## Homo sapiens KATNA1, Katanin p60 ATPase-containing subunit A1 [O75449]

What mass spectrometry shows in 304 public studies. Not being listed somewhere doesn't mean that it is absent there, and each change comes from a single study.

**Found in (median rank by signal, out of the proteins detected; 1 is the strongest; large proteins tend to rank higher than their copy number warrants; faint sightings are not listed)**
KBM-7 cells  no. 1900 of 7500 (1 study)
T cells  no. 1400 of 3200 (2 studies, 1300 to 1400)
HEK293 Flp-In cells  no. 2400 of 8400 (1 study)
Flp-In 293 cells  no. 2300 of 7700 (1 study)
HFFF-TERT fibroblasts (Homo sapiens with Human betaherpesvirus 5)  no. 2400 of 7800 (1 study)
EBC-1 cells  no. 2300 of 7100 (1 study)
TEX cells  no. 2400 of 6800 (1 study)
JJN-3 cells  no. 2800 of 8400 (1 study)
melanoma  no. 2700 of 7300 (1 study)
RKO cells  no. 2700 of 7000 (5 studies, 1300 to 3400)
HAP1 cells  no. 2700 of 7100 (9 studies, middle half 2600 to 3100)
NCI-H929 cells  no. 3000 of 8500 (1 study)
testis  no. 2500 of 5700 (1 study)
OVCAR-8 cells  no. 2700 of 6600 (1 study)
NALM-6 cells  no. 3100 of 8100 (1 study)
T-ALL cells  no. 2900 of 7500 (1 study)
cultured cancer cells  no. 3100 of 8300 (1 study)
GSC456 glioblastoma stem cells  no. 2900 of 7000 (1 study)
Ishikawa cells  no. 3000 of 6800 (1 study)
RC-K8 cells  no. 3200 of 7800 (1 study)
pancreatic islets  no. 2500 of 4700 (1 study)
renal proximal tubular epithelial cells (Homo sapiens with BK polyomavirus)  no. 3200 of 7500 (1 study)
renal proximal tubular epithelial cells  no. 3200 of 7500 (1 study)
embryoid bodies  no. 3100 of 7200 (1 study)
ES-2 cells  no. 2600 of 4800 (1 study)
Jurkat cells  no. 3000 of 6700 (12 studies, middle half 2500 to 3600)
KM12SM cells  no. 3000 of 6700 (1 study)
cervical squamous cell carcinoma cells  no. 3000 of 6300 (1 study)
SH-SY5Y cells  no. 3500 of 8700 (7 studies, 2500 to 5900)
HL-60 cells  no. 2800 of 5700 (3 studies, 2300 to 3500)
urothelial cells (Homo sapiens with BK polyomavirus)  no. 3300 of 7500 (1 study)
H460 cells  no. 3100 of 6500 (1 study)
Ramos cells  no. 3100 of 6600 (3 studies, 2900 to 3100)
bone marrow plasma cells  no. 2900 of 5900 (1 study)
urothelial cells  no. 3300 of 7500 (1 study)
iPSC-derived cardiac cells  no. 3200 of 6800 (1 study)
CaOV3 cells  no. 2700 of 5000 (1 study)
SEM cells  no. 3500 of 8100 (1 study)
foreskin fibroblasts  no. 3300 of 7200 (1 study)
HEK293T cells  no. 3200 of 6700 (22 studies, middle half 2600 to 3600)
HEK293 cells  no. 3300 of 7200 (25 studies, middle half 2700 to 3700)
Flp-In T-REx 293 cells  no. 3600 of 8300 (1 study)
MEG-01 cells  no. 3500 of 7400 (1 study)
A549-ACE2 cells (Homo sapiens with Severe acute respiratory syndrome coronavirus 2)  no. 3100 of 5700 (1 study)
ovarian tumor  no. 3400 of 6800 (2 studies, 2800 to 3900)
IMR-90 cells  no. 3500 of 7500 (1 study)
A549-ACE2 cells (Homo sapiens with Severe acute respiratory syndrome-related coronavirus)  no. 3100 of 5700 (1 study)
OE33 cells  no. 3000 of 5500 (1 study)
MOLT-4 cells  no. 3100 of 5600 (2 studies, 2700 to 3400)
liver spheroids  no. 3200 of 5900 (1 study)
trophectoderm-like cells  no. 3800 of 8600 (1 study)
OCI-Ly1 cells  no. 3700 of 7900 (1 study)
iPSC-derived neurons  no. 3600 of 7500 (2 studies, 3200 to 4000)
IGROV1 cells  no. 3000 of 5200 (1 study)
cancer cell lines  no. 3400 of 6600 (1 study)
HT-29 cells  no. 3900 of 8300 (4 studies, 1200 to 4800)
22Rv1 cells  no. 3500 of 6700 (3 studies, 2400 to 3700)
fibroblasts (Homo sapiens with human cytomegalovirus)  no. 3400 of 6600 (1 study)
K029A cells  no. 3500 of 6600 (1 study)
SW1463 cells  no. 4000 of 8600 (1 study)
U1 cells (Homo sapiens with Human immunodeficiency virus 1)  no. 3400 of 6400 (1 study)
lymphoma cell lines  no. 4100 of 9100 (1 study)
OCI-AML3 cells  no. 2900 of 4300 (1 study)
SW480 cells  no. 3900 of 8200 (4 studies, 3200 to 4300)
MDA-MB-231 cells  no. 3600 of 7000 (9 studies, middle half 3400 to 4100)
U-937 cells  no. 3500 of 6400 (3 studies, 3300 to 3900)
1321N1 cells  no. 4600 of 11000 (1 study)
induced pluripotent stem cells  no. 3900 of 7800 (11 studies, middle half 3300 to 4700)
T2 cells  no. 3000 of 4700 (1 study)
HaCaT cells  no. 4100 of 8400 (3 studies, 3000 to 4100)
T-REx-293 cells  no. 3700 of 7100 (2 studies, 2900 to 4600)
AML cells  no. 3600 of 6600 (1 study)
LS174T cells  no. 3400 of 6000 (1 study)
Kasumi-1 cells  no. 3000 of 4500 (2 studies, 2000 to 4000)
ME-1 cells  no. 3400 of 5800 (1 study)
HT-1080 cells  no. 4200 of 8500 (2 studies, 3400 to 4900)
mammary epithelial and breast cancer cell lines  no. 3000 of 4300 (1 study)
KG-1 cells  no. 3500 of 6000 (1 study)
A549 cells (Homo sapiens with Simian adenovirus Y25 with Severe acute respiratory syndrome coronavirus 2)  no. 3600 of 6400 (1 study)
HaCaT cells (Homo sapiens with Human alphaherpesvirus 1)  no. 3500 of 5800 (1 study)
PSN1 cells  no. 4300 of 8900 (1 study)
LS180 cells  no. 4800 of 11000 (1 study)
SW620 cells  no. 3800 of 6800 (3 studies, 3700 to 4100)
JeKo-1 cells  no. 3400 of 5500 (1 study)
prostate cancer cells  no. 4500 of 9600 (1 study)
K562 cells  no. 3900 of 7000 (14 studies, middle half 3200 to 4300)
SK-N-BE(2) cells  no. 3800 of 6600 (2 studies, 3600 to 3900)
BT-20 cells  no. 4200 of 8100 (1 study)
UT-7 cells  no. 3600 of 5900 (1 study)
KG-1a cells  no. 3600 of 6000 (1 study)
Caco-2 cells (Homo sapiens with Severe acute respiratory syndrome coronavirus 2)  no. 3400 of 5200 (1 study)
Hs 578T cells  no. 3500 of 5500 (1 study)
RPMI-8226 cells  no. 3700 of 6200 (2 studies, 3200 to 4200)
BT-474 cells  no. 4200 of 8000 (2 studies, 3500 to 4900)
NB4 cells  no. 3600 of 6000 (1 study)
SaOS-2 cells  no. 3900 of 7000 (1 study)
A375 cells  no. 4200 of 8100 (3 studies, 4200 to 4600)
SET-2 cells  no. 3600 of 5900 (1 study)
QBI-293 cells  no. 4000 of 7000 (1 study)
MV4-11 cells  no. 4100 of 7000 (4 studies, 3700 to 5300)
colorectal cancer organoids  no. 3800 of 6200 (1 study)
THP-1 cells  no. 3800 of 6100 (7 studies, 2400 to 4200)
MDA-MB-468 cells  no. 4500 of 8800 (2 studies, 3700 to 5400)
JHOC-5 cells  no. 4000 of 6900 (2 studies, 3100 to 5000)
MOLM-13 cells  no. 4000 of 6600 (2 studies, 2700 to 5200)
KM12C cells  no. 4000 of 6800 (1 study)
RS4;11 cells  no. 3700 of 5800 (1 study)
iPSC-derived macrophages  no. 4200 of 7200 (2 studies, 2700 to 5600)
PC-3 cells  no. 4200 of 7500 (5 studies, 3800 to 4500)
HepG2 cells  no. 4400 of 8200 (8 studies, middle half 4100 to 4700)
HEL92.1.7 cells  no. 3800 of 5800 (1 study)
colon cancer cells  no. 3800 of 6100 (1 study)
U-87 MG cells  no. 4400 of 7900 (2 studies, 4300 to 4500)
osteosarcoma cells  no. 4200 of 7100 (1 study)
SUM159PT cells  no. 3700 of 5500 (1 study)
organotypic epidermis  no. 4100 of 6700 (1 study)
EOL-1 cells  no. 3800 of 5900 (1 study)
MM.1S cells  no. 4200 of 7000 (3 studies, 4000 to 4700)
LM2 cells  no. 4300 of 7400 (1 study)
SKM-1 cells  no. 3900 of 6000 (1 study)
OPM-2 cells  no. 4500 of 8100 (1 study)
embryonic stem cells  no. 4800 of 9000 (3 studies, 2800 to 5200)
skin organoid epidermis  no. 4200 of 7100 (1 study)
MCF10A cells  no. 4300 of 7400 (3 studies, 3000 to 5000)
THP-1 macrophages  no. 3800 of 5600 (3 studies, 3000 to 4100)
SNU-C5 cells (Homo sapiens with Escherichia coli)  no. 4800 of 9100 (1 study)
liver sinusoidal endothelial cells  no. 4200 of 6800 (1 study)
leukemic stem/progenitor cells  no. 4500 of 7800 (1 study)
HMC3 cells  no. 4600 of 8200 (1 study)
PLB-985 cells  no. 3900 of 5900 (1 study)
microglia  no. 4300 of 7200 (1 study)
SIG-M5 cells  no. 3900 of 5800 (1 study)
A2780 cells  no. 4400 of 7600 (2 studies, 4200 to 4600)
THP-1 macrophages (Homo sapiens with Vaccinia virus)  no. 4300 of 7200 (1 study)
AC16 cells  no. 4100 of 6500 (2 studies, 4000 to 4200)
SNU-C5 cells  no. 4600 of 8000 (1 study)
medulloblastoma  no. 4300 of 7200 (1 study)
T47D cells  no. 4200 of 6900 (1 study)
LP-1 cells  no. 4600 of 8100 (1 study)
VL-17A cells  no. 4000 of 6100 (1 study)
mobilized peripheral blood CD34+ cells  no. 4700 of 8300 (1 study)
SK-N-BE(2) cells (Homo sapiens with Human alphaherpesvirus 3)  no. 3900 of 5600 (1 study)
GP2d cells  no. 4100 of 6200 (1 study)
H441 cells  no. 4600 of 7700 (2 studies, 4400 to 4800)
A549 cells  no. 4600 of 7900 (9 studies, middle half 4300 to 5000)
GAMG cells  no. 4400 of 7000 (2 studies, 3900 to 4800)
293T cells (Homo sapiens with Severe acute respiratory syndrome coronavirus 2)  no. 4500 of 7600 (1 study)
U2OS cells  no. 4600 of 7600 (5 studies, 3200 to 5000)
LNCaP cells  no. 4600 of 7700 (2 studies, 3900 to 5300)
NCI-H2030 cells  no. 4100 of 6200 (1 study)
293T cells  no. 4600 of 7600 (1 study)
Huh7 cells  no. 4800 of 8200 (5 studies, 2200 to 4900)
osteoblasts  no. 4500 of 7100 (1 study)
kidney tubular epithelial cells  no. 5100 of 9200 (1 study)
SW1990 cells  no. 4500 of 7000 (1 study)
KM12 cells  no. 4400 of 6700 (1 study)
HCT116 cells  no. 4700 of 7600 (10 studies, middle half 4100 to 4800)
OCI-AML2 cells  no. 4200 of 6100 (1 study)
giant cell tumor of bone cells  no. 4500 of 7000 (1 study)
MIA PaCa-2 cells  no. 4400 of 6500 (4 studies, 2900 to 4500)
AsPC-1 cells  no. 4400 of 6700 (1 study)
NB1 cells  no. 5000 of 8300 (2 studies, 4500 to 5400)
A431 cells  no. 4900 of 7900 (1 study)
MCF7 cells  no. 4600 of 7000 (8 studies, middle half 4200 to 4800)
peripheral blood mononuclear cells  no. 4300 of 6300 (1 study)
1BR3-hTERT cells  no. 4700 of 7400 (1 study)
MAST109 cells  no. 5100 of 8700 (1 study)
A673 cells  no. 4400 of 6300 (1 study)
PANC-1 cells  no. 5100 of 8500 (2 studies, 4500 to 5800)
Huh7 cells (Homo sapiens with Severe acute respiratory syndrome coronavirus 2)  no. 4900 of 7600 (1 study)
skin tumor  no. 4500 of 6500 (1 study)
BT-549 cells  no. 4700 of 7000 (1 study)
DLD-1 cells  no. 5400 of 9300 (2 studies, 4700 to 6100)
HFFF-TERT fibroblasts (Homo sapiens with human cytomegalovirus)  no. 4800 of 7300 (1 study)
SK-MEL-28 cells  no. 5900 of 11000 (1 study)
NCI-H1975 cells  no. 5000 of 7900 (1 study)
neural progenitor cells  no. 4900 of 7500 (2 studies, 4500 to 5300)
Mast97 cells  no. 5300 of 8700 (1 study)
bone marrow mesenchymal stem cells  no. 4800 of 7100 (1 study)
iPSC-derived cardiomyocytes  no. 6000 of 11000 (1 study)
DAOY cells  no. 4800 of 7000 (1 study)
A549 cells (Homo sapiens with Influenza A virus)  no. 5400 of 8800 (2 studies, 5100 to 5800)
hESC-derived organoids  no. 4900 of 7200 (1 study)
SK-MEL-2 cells  no. 5300 of 8000 (1 study)
head and neck squamous cell carcinoma tumor  no. 5700 of 9200 (1 study)
LS1034 cells  no. 5300 of 7900 (1 study)
mesenchymal stem cells  no. 5200 of 7500 (1 study)
induced neurons  no. 5700 of 8700 (2 studies, 4400 to 6900)
brain endothelial cells  no. 5800 of 8500 (1 study)
aortic endothelial cells  no. 5900 of 8600 (1 study)
NCI-H660 cells  no. 6400 of 9500 (1 study)
Merkel cell carcinoma xenograft tumor (Homo sapiens with Mus musculus)  no. 7100 of 11000 (1 study)

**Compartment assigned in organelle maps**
nucleus (UniProt gives cytoplasm and midbody)  Flp-In 293 cells, CFBE41o- cells
microtubule cytoskeleton  HEK293 cells

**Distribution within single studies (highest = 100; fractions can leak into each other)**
SUM149PT cells 100, CAL-51 cells 81, HCC1143 cells 79, BT-20 cells 77, down to T47D cells 57
hepatocytes 100, liver sinusoidal endothelial cells 1, hepatic stellate cells 1
RKO cells 100, induced pluripotent stem cells 67, HT-29 cells 42
HPB-ALL cells 100, 697 cells 73, MOLT-17 cells 71, A3 cells 67, down to MHH-CALL-4 cells 35
Jurkat cells 100, HEK293T cells 64, CAL-33 cells 40, SK-N-AS cells 35
HEK293T cells 100, HCT116 cells 63, U2OS cells 51, RPE1 cells 44
Jurkat cells 100, K562 cells 85, NCI-H2030 cells 58, A431 cells 55, down to BLM cells 28
fractions of HEK293T cells: whole 100, microsomes 72, REEP5-positive ER membrane vesicles 40

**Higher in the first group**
SARS-CoV-2 infection vs mock [primary human brain astrocytes cultured from healthy cortical tissue]: 1.3x (n=3)
HIV-1 and SARS-CoV-2 co-infection vs mock [primary human brain astrocytes cultured from healthy cortical tissue]: 1.4x (n=3)
EBV infection (2 days) vs uninfected [primary B cells isolated from human peripheral blood and cultured]: 1.5x (n=3)
EBV infection (4 days) vs uninfected [primary B cells isolated from human peripheral blood and cultured]: 1.9x (n=3)
EBV infection (7 days) vs uninfected [primary B cells isolated from human peripheral blood and cultured]: 1.6x (n=3)
EBV infection (14 days) vs uninfected [primary B cells isolated from human peripheral blood and cultured]: 1.5x (n=3)
EBV infection (28 days) vs uninfected [primary B cells isolated from human peripheral blood and cultured]: 1.7x (n=3)
ATP5MG-tFT expression vs no fusion protein [human HEK293 Flp-In T-REx cells]: quantified only in ATP5MG-tFT (n=4)
MG132 vs DMSO in complete medium [human HEK293T cells]: 2x (n=4)
MG132 (from 2 h after infection) vs no MG132, in vaccinia virus infection at 12 h [human HFFF-TERT fibroblasts]: 1.4x (n=3)
iPSC 201B7 vs parental dermal fibroblasts [human induced pluripotent stem cells 201B7 vs human dermal fibroblasts HDF1388 in culture]: 2.5x (n=3)
day 10 of neuronal differentiation vs undifferentiated iPSCs [human KOLF2.1J iPSCs differentiated into neurons in culture]: 1.8x (n=5)
day 14 of neuronal differentiation vs undifferentiated iPSCs [human KOLF2.1J iPSCs differentiated into neurons in culture]: 2x (n=5)
day 21 of neuronal differentiation vs undifferentiated iPSCs [human KOLF2.1J iPSCs differentiated into neurons in culture]: 1.9x (n=5)
day 28 of neuronal differentiation vs undifferentiated iPSCs [human KOLF2.1J iPSCs differentiated into neurons in culture]: 1.8x (n=5)
erdafitinib-resistant vs parental [human JMSU1 bladder cancer cells]: 1.7x (n=3)
chronic BRAF-inhibitor resistant vs parental, both DMSO-treated [human K029A melanoma cells]: 1.7x (n=3)
tamoxifen-resistant (TAMR) vs parental, both serum-starved and unstimulated [human MCF7 breast cancer cells]: 1.7x (n=3)
tamoxifen-resistant (TAMR) cells with 4-hydroxytamoxifen vs parental cells in normal medium [human MCF7 breast cancer cells]: 1.7x (n=3)
wheldone (1 µM, 24 h) vs DMSO [human OV81.2 ovarian cancer cells]: 1.5x (n=3)
JWJ-01-306 (3 days) vs DMSO [human pancreatic ductal adenocarcinoma cells]: 1.9x (n=3)
10 µM TBBPA vs DMSO (8 days) [in vitro differentiated human SGBS adipocytes]: 2x (n=4)
10 µM TCBPA vs DMSO (8 days) [in vitro differentiated human SGBS adipocytes]: 1.6x (n=4)
SW620 vs SW480 cells [human SW620 colorectal adenocarcinoma cells vs human SW480 colorectal adenocarcinoma cells]: 1.4x (n=3)

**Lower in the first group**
cortical organoids (IDMA medium) vs undifferentiated iPSCs [10-week cortical organoids differentiated from human induced pluripotent stem cells vs human induced pluripotent stem cells (UCLiOO017-A-1 line)]: 9.5x (n=3)
cortical organoids (BrainPhys medium) vs undifferentiated iPSCs [10-week cortical organoids differentiated from human induced pluripotent stem cells vs human induced pluripotent stem cells (UCLiOO017-A-1 line)]: 7.2x (n=3)
STM METTL3 inhibitor vs DMSO [secreted proteins in conditioned medium of cultured human cells]: 1.9x (n=4)
STM METTL3 inhibitor vs DMSO [cultured human cells]: 1.4x (n=4)
embryoid bodies vs iPSCs [embryoid bodies differentiated from human hi12 iPSCs vs human hi12 induced pluripotent stem cells]: 1.4x (n=3)
YRDC knockdown vs control knockdown, both in high threonine medium [human GSC456 glioblastoma stem cells]: 1.4x (n=4)
BRG1 knockout after 8 months vs early time point [human HCT116 colorectal cancer cells]: 1.3x (n=2)
chronic heat stress 39 °C for 4 days vs 37 °C, wild type [human HEK293T cells]: 1.6x (n=3)
chronic heat stress 39 °C for 4 days vs 37 °C, Hsp90α knockout [human HEK293T cells]: 1.7x (n=3)
Ngn2-induced neurons (18 days) vs hiPSCs [human hiPSC-derived Ngn2-induced neurons vs human hiPSCs]: 2.9x (n=2)
day 4 vs day 0 of neuronal differentiation [H9 human embryonic stem cells differentiating into induced neurons by NGN2 induction]: 1.4x (n=2)
day 6 vs day 0 of neuronal differentiation [H9 human embryonic stem cells differentiating into induced neurons by NGN2 induction]: 1.8x (n=2)
day 8 vs day 0 of neuronal differentiation [H9 human embryonic stem cells differentiating into induced neurons by NGN2 induction]: 2.4x (n=2)
day 10 vs day 0 of neuronal differentiation [H9 human embryonic stem cells differentiating into induced neurons by NGN2 induction]: 2.5x (n=2)
day 12 vs day 0 of neuronal differentiation [H9 human embryonic stem cells differentiating into induced neurons by NGN2 induction]: 2.8x (n=2)
day 7 of neuronal induction vs undifferentiated iPSCs [human iPSC-derived cells carrying doxycycline-inducible NGN2, cultured feeder-free]: 3.6x (n=3)
day 14 of neuronal induction vs undifferentiated iPSCs [human iPSC-derived cells carrying doxycycline-inducible NGN2, cultured feeder-free]: 2.8x (n=3)
day 60 vs day 5 of maturation, wild type [human iPSC-derived cardiomyocytes]: 2.5x (n=3)
day 17 of differentiation vs day 0 [human induced pluripotent stem cells differentiated into keratinocytes in culture]: 2x (n=5)
day 7 of differentiation vs day 0 iPSCs [human Ff-I01 iPSCs differentiated into hepatocyte-like cells in 2D culture]: 1.5x (n=3)
day 9 of differentiation vs day 0 iPSCs [human Ff-I01 iPSCs differentiated into hepatocyte-like cells in 2D culture]: 1.7x (n=3)
day 11 of differentiation vs day 0 iPSCs [human Ff-I01 iPSCs differentiated into hepatocyte-like cells in 2D culture]: 2.1x (n=3)
day 13 of differentiation vs day 0 iPSCs [human Ff-I01 iPSCs differentiated into hepatocyte-like cells in 2D culture]: 2.6x (n=3); this study has 2 more such comparisons
TGF-β1 (10 days) vs untreated [human MCF10A cells]: 1.5x (n=2)
palbociclib (7 days) vs DMSO, in serum-containing medium [human MDA-MB-231 breast cancer cells]: 2x (n=2)
palbociclib (7 days) vs DMSO, serum-free medium for the last 24 h [human MDA-MB-231 breast cancer cells]: 1.7x (n=3)
wild-type CXCR4 overexpression vs control [human MDA-MB-231 breast cancer cells]: 6.3x (n=3)
RMC-7977 (168 h) vs DMSO [human PANC-1 pancreatic cancer cells]: 1.7x (n=3)
10 µM TCBPS vs DMSO (8 days) [in vitro differentiated human SGBS adipocytes]: 1.6x (n=4)
FT671 vs DMSO, undifferentiated [human SH-SY5Y neuroblastoma cells]: 1.6x (n=3)
reconditioning with whole blood vs decellularized [tissue-engineered human veins]: 1.7x (n=15)

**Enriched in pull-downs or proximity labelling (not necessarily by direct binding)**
FLAG-SMG5 pull-down vs FLAG control [anti-FLAG pull-downs from doxycycline-induced human Flp-In T-REx 293 stable cell lines]: quantified only in SMG5 bait (n=4)
EHMT2-BirA*Flag pull-down vs BirA*Flag alone [streptavidin pull-downs from human HEK293 cells]: 5.1x (n=3)
Af1521 beads vs empty beads, with wild-type PARP14 expressed [Af1521 macrodomain pull-downs from human HEK293T cells expressing YFP-PARP14 vs empty control-bead pull-downs from human HEK293T cells expressing YFP-PARP14]: 4.5x (n=5, technical repeats)
CXXC1 pull-down vs IgG control [anti-IgG, anti-CXXC1 and anti-SETD1 immunoprecipitations from human multiple myeloma cells]: quantified only in CXXC1 IP (n=4)

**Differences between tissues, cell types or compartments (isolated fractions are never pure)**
embryonic stem cells vs foreskin fibroblasts [Homo sapiens]: quantified only in hESCs (n=3)
fibroblasts vs iPSCs [Homo sapiens]: 1.4x lower (n=3)
microsomes vs cell lysate [human HEK293T cells expressing cleavable epitope-tagged REEP5]: 1.4x lower (n=3)
hepatic stellate cells vs hepatocytes [Homo sapiens]: 160x lower (n=3)
HT-29 cells vs iPSCs [Homo sapiens]: 1.6x lower (n=3)
hiPS cells vs HEK293 cells, both carrying inducible KRAB-dCas9 [Homo sapiens]: 4.1x lower (n=3)
liver sinusoidal endothelial cells vs hepatocytes [Homo sapiens]: 89x lower (n=3)
RKO cells vs iPSCs [Homo sapiens]: 1.5x higher (n=3)

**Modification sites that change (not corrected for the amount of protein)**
S109 phosphorylation (O75449): MRTX1257 (24 h) vs DMSO [human MIA PaCa-2 pancreatic cancer cells]: 1.3x lower (n=4)
S109 phosphorylation (O75449): brigatinib (2.5 µM, 24 h) vs untreated [human OVCAR-8 ovarian cancer cells]: 1.7x higher (n=3)
S109 phosphorylation (O75449): okadaic acid vs untreated [human retinal pigment epithelial cells]: 1.5x higher (n=3)
S170 phosphorylation (O75449): 10 µM L41 (72 h) vs untreated [human U251 glioblastoma cells]: 2.2x lower (n=4)
T81 phosphorylation (O75449): MRTX1257 (24 h) vs DMSO [human MIA PaCa-2 pancreatic cancer cells]: 1.8x lower (n=4)
T81 phosphorylation (O75449): 4 days vs 0 min of differentiation [human pluripotent stem cells differentiating into cerebral organoids]: 1.5x lower (n=4)
T81 phosphorylation (O75449): 8 days vs 0 min of differentiation [human pluripotent stem cells differentiating into cerebral organoids]: 1.8x lower (n=4)